# SFXN3, Sidoreflexin, Cavia porcellus

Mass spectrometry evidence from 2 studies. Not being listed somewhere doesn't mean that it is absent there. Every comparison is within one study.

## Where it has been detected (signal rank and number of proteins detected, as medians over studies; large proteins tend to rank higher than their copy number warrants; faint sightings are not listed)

sclera: rank 710 of 6100 (1 study)
retina: rank 940 of 6600 (1 study)
choroid: rank 1700 of 6700 (1 study)

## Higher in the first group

aortic constriction plus isoproterenol heart failure vs sham control [left ventricle free wall of guinea pig hearts]: 1.4x (n=4)